**eIF4B Eukaryotic initiation factor 4B in Drosophila melanogaster [Q7PLL3]**

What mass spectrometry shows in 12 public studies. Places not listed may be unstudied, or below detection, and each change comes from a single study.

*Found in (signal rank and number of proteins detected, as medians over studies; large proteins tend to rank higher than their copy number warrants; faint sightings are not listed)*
• prepupa; rank 570 of 6900 (1 study)
• larva; rank 700 of 5100 (2 studies, 280 to 1100)
• testis; rank 1200 of 5700 (1 study)
• S2 cells; rank 660 of 1400 (1 study)
• S2 cells (Drosophila melanogaster with Cricket paralysis virus); rank 680 of 1400 (1 study)
• whole body; rank 1200 of 4300 (2 studies, 1100 to 1400)
• flight muscle; rank 1000 of 2200 (1 study)
• embryo; rank 1000 of 1600 (1 study)

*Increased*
• P. entomophila infection (16 h) vs uninfected — dissected guts of adult female Drosophila melanogaster — 1.5× (n=5)
• salm knockdown vs wild type — indirect flight muscles of adult Drosophila melanogaster — 1.5× (n=2)

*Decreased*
• POLγ exonuclease-deficient mtDNA mutator vs tamas wild-type control — fat body of third instar Drosophila melanogaster larvae — 1.6× (n=4)

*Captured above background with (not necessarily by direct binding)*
• cytosolic V5-TurboID vs lacZ without TurboID — NeutrAvidin pull-downs of biotinylated proteins from fat body of Drosophila melanogaster larvae 6 h after wing imaginal disc ablation — 24× (n=3)
• cytosolic V5-TurboID vs lacZ without TurboID — NeutrAvidin pull-downs of biotinylated proteins from fat body of Drosophila melanogaster larvae 0 h after wing imaginal disc ablation — 37× (n=3)
• cytosolic V5-TurboID vs lacZ without TurboID — NeutrAvidin pull-downs of biotinylated proteins from fat body of non-ablated Drosophila melanogaster larvae, sampled at the 0 h time point — 72× (n=3)
• Golgi Mgat2-TurboID vs lacZ without TurboID — NeutrAvidin pull-downs of biotinylated proteins from fat body of non-ablated Drosophila melanogaster larvae, sampled at the 6 h time point — 2.4× (n=3)
• Cmb:GFP with GFP nanobody-TurboID vs flies without Cmb:GFP — streptavidin pull-downs from testes lysates of Drosophila expressing GFP nanobody-TurboID — 2.5× (n=3)